== RAC-gamma serine/threonine-protein kinase (Akt3), Mus musculus [Q9WUA6] ==

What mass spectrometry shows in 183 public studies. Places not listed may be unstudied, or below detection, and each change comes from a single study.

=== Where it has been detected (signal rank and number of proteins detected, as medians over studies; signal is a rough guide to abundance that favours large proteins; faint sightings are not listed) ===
mini-oocytes; no. 790 of 6000 (1 study)
embryonic cerebral cortex; no. 1500 of 6200 (2 studies, 1300 to 1700)
late 2-cell embryo; no. 1400 of 5200 (2 studies)
late 1-cell embryo; no. 1400 of 5200 (2 studies, 1400 to 1500)
MII oocytes; no. 1500 of 5200 (2 studies, 1400 to 1500)
hippocampal neurons; no. 1800 of 7300 (2 studies, 1300 to 2300)
nucleus accumbens; no. 1700 of 5400 (1 study)
hippocampal graft (Homo sapiens with Mus musculus); no. 2200 of 7600 (1 study)
full-grown oocytes; no. 1600 of 3800 (2 studies, 1000 to 2100)
thalamus; no. 2500 of 8800 (1 study)
thymus; no. 2400 of 8000 (1 study)
cortical neurons (Mus musculus with West Nile virus); no. 1900 of 4800 (1 study)
primary neurons; no. 2600 of 9200 (1 study)
brain; no. 2100 of 5700 (36 studies, middle half 1600 to 2700)
cerebral cortex; no. 2200 of 5600 (12 studies, middle half 1800 to 2600)
peripheral nerve; no. 1700 of 2900 (1 study)
hippocampus; no. 2100 of 4500 (35 studies, middle half 1600 to 2500)
neocortex; no. 2200 of 5100 (1 study)
striatum; no. 2400 of 6100 (6 studies, 1200 to 3400)
embryo head; no. 2700 of 7400 (1 study)
prefrontal cortex; no. 2400 of 5600 (4 studies, 1700 to 2800)
dentate gyrus granule cell layer; no. 1900 of 3700 (1 study)
sciatic nerve; no. 2700 of 7000 (3 studies, 2000 to 3300)
cortico-hippocampal neurons; no. 2000 of 3800 (1 study)
frontal cortex; no. 2500 of 5400 (2 studies, 2400 to 2600)
lung tumor; no. 2300 of 4400 (1 study)
brainstem; no. 2400 of 5000 (2 studies, 2000 to 2800)
mixed forebrain culture; no. 2000 of 3300 (1 study)
spinal cord; no. 2600 of 5300 (2 studies, 2200 to 2900)
cultured hippocampal neurons; no. 2300 of 4400 (1 study)
hippocampal CA pyramidal cell layer; no. 2200 of 3800 (1 study)
corpus callosum; no. 2500 of 5100 (2 studies, 2400 to 2600)
induced regulatory T cells; no. 2200 of 3800 (1 study)
cortical neurons; no. 2600 of 5200 (8 studies, middle half 1700 to 3300)
cortex; no. 2700 of 5400 (2 studies, 2100 to 3300)
oocytes; no. 2200 of 3600 (4 studies, 1000 to 3400)
podocytes; no. 3200 of 7400 (1 study)
NSC-34 cells; no. 3000 of 6300 (1 study)
E0771 cells; no. 3000 of 6000 (1 study)
thoracic aorta; no. 3500 of 7900 (1 study)
midbrain; no. 2800 of 5100 (1 study)
head; no. 3100 of 5800 (1 study)
dorsal root ganglion; no. 3700 of 7900 (3 studies, 3100 to 3800)
cortical astrocytes; no. 3400 of 6500 (1 study)
testis; no. 3600 of 7200 (1 study)
lung adenocarcinoma cells; no. 3200 of 5500 (1 study)
hypothalamus; no. 3400 of 6300 (5 studies, 2000 to 4800)
cerebellum; no. 3600 of 6600 (5 studies, 2300 to 4000)
MH22a cells; no. 3600 of 6300 (1 study)
spermatocytes; no. 3700 of 7000 (1 study)
glomeruli; no. 4500 of 9700 (1 study)
spermatogonia; no. 3900 of 7300 (1 study)
retina; no. 3900 of 7300 (3 studies, 1600 to 4600)
kidney glomerulus; no. 4300 of 8800 (1 study)
forebrain excitatory neurons; no. 3100 of 4700 (1 study)
brain endothelial cells; no. 3900 of 7200 (1 study)
kidney; no. 4800 of 11000 (1 study)
NIH-3T3 cells; no. 3800 of 6800 (1 study)
embryonic fibroblasts; no. 4600 of 8800 (1 study)
B cells; no. 4200 of 7500 (1 study)
neuroblastoma tumor; no. 4400 of 8200 (2 studies, 4400 to 4500)
primary myoblasts; no. 3800 of 6000 (1 study)
lung; no. 4200 of 7000 (9 studies, middle half 2300 to 5200)
spinal cord neural stem cells; no. 3700 of 5400 (1 study)
somites; no. 4600 of 7500 (1 study)
MIN6 cells; no. 4800 of 8300 (1 study)
N9 microglia; no. 4300 of 6300 (1 study)
anterior presomitic mesoderm; no. 4700 of 7500 (1 study)
posterior presomitic mesoderm; no. 4700 of 7400 (1 study)
spinal cord macrophages; no. 5000 of 8400 (1 study)
round spermatids; no. 4600 of 7000 (1 study)
forebrain; no. 4900 of 7600 (1 study)
colon; no. 6100 of 8800 (1 study)

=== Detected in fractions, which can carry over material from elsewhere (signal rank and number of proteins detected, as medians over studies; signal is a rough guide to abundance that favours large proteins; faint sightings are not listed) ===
hippocampus, cytosol; no. 1200 of 7800 (1 study)
striatum, synaptosomes; no. 1400 of 7800 (1 study)
cerebral cortex, cytosol; no. 1500 of 8200 (1 study)
brain and spinal cord, myelin; no. 1200 of 4400 (1 study)
cortical neuron neurites, neurites; no. 1300 of 4500 (1 study)
cerebral cortex, synaptoneurosomes; no. 2500 of 8600 (1 study)

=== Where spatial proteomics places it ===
actin-binding proteins; cortical neurons

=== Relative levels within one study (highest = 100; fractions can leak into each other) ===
brain 100, liver 51, kidney 14
MII oocytes 100, late 1-cell embryo 97, 4-cell embryo 93, late 2-cell embryo 90, down to blastocyst 35
hippocampus 100, cerebral cortex 87, cerebellum 49
brain 100, liver 30, kidney 28
brain 100, lung 47, stomach 31, large intestine 29, down to gonadal adipose tissue 23
sciatic nerve 100, dorsal spinal cord 43, dorsal root ganglion 40
fractions of neural stem cells: cytosol 100, whole 53, nucleus 11

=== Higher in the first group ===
Ybx1 shRNA knockdown vs non-targeting shRNA, in mouse Ba/F3 pro-B cells expressing JAK2 V617F: 1.6× (n=4)
T-cadherin siRNA vs control siRNA, in C2C12 mouse myotubes: 1.7× (n=4)
48 h of epiblast-like cell induction vs untreated, in mouse embryonic stem cells (E14TG2a) differentiated towards epiblast-like cells: 2.2× (n=4)
72 h of epiblast-like cell induction vs untreated, in mouse embryonic stem cells (E14TG2a) differentiated towards epiblast-like cells: 4.6× (n=4)
tirapazamine-resistant subline (kept in 5 µM tirapazamine) vs parental line, in mouse MH22a hepatoma cells: 1.3× (n=3)
APP NL-G-F knock-in vs wild type, 12 months old, in CD11b-positive microglia isolated from cerebrum of mice: 7.7× (n=3)
postnatal day 15 vs day 10, in oocytes isolated from mouse ovaries: 2.1× (n=6)

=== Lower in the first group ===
activated vs naive, in primary B cells from mouse lymph nodes: quantified only in Naive (n=3)
TLR9 ligand added vs none, in wild-type B cells stimulated with anti-IgM and anti-CD40, in splenic CD23+ B cells from mice, purified and stimulated in vitro: 1.4× (n=4)
TLR9 ligand added vs none, in Rock1 knockout B cells stimulated with anti-IgM and anti-CD40, in splenic CD23+ B cells from mice, purified and stimulated in vitro: 1.6× (n=4)
anti-CD40 + IL-4 (40 h) vs naive, in B cells purified from lymph nodes of adult C57BL/6 mice: 1.8× (n=3)
anti-IgM + anti-CD40 + IL-4 (40 h) vs naive, in B cells purified from lymph nodes of adult C57BL/6 mice: 2.5× (n=3)
anti-IgM + IL-4 (40 h) vs naive, in B cells purified from lymph nodes of adult C57BL/6 mice: 1.7× (n=3)
4 weeks vs 1 week of age, in brain of C57BL/6J mice: 1.7× (n=9)
4 weeks vs 1 week of age, in kidney of C57BL/6J mice: 2.3× (n=10)
high-fat diet with ethanol in drinking water vs untreated, in peptidisc membrane protein library from liver of mice: 1.8× (n=3)

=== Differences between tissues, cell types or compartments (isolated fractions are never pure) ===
isolated brain endothelial cells vs full brain tissue, in Mus musculus: 6.4× lower (n=4)
kidney vs brain, in Mus musculus: 7.5× lower (n=2)
kidney vs brain, in Mus musculus: 3.6× lower (n=2)
liver vs brain, in Mus musculus: 2× lower (n=2)
liver vs brain, in Mus musculus: 3.3× lower (n=2)
lung vs liver, in Mus musculus membranes: 4.4× lower (n=3)
nucleus vs whole cell input, in mouse neural stem cells: 4.7× lower (n=4)
nucleus vs cytosol, in mouse neural stem cells: 9.1× lower (n=4)

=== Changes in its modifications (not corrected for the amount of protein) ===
S120 phosphorylation (Q9WUA6): TrkC D240A;D242A knock-in vs wild type, in cortex of 4-6 week-old mice: 1.4× lower (n=4)
S476 phosphorylation (Q9WUA6): insulin stimulation vs no insulin, both untreated, in 3T3-L1 adipocytes differentiated in culture from fibroblasts: quantified only in control insulin (n=4)
S476 phosphorylation (Q9WUA6): insulin (100 nM, 10 min) vs no insulin, in control cells, in mouse 3T3-L1 adipocytes differentiated in culture: quantified only in control insulin (n=6)
S476 phosphorylation (Q9WUA6): insulin (100 nM, 10 min) vs no insulin, in MPQ-treated cells, in mouse 3T3-L1 adipocytes differentiated in culture: quantified only in MPQ insulin (n=4)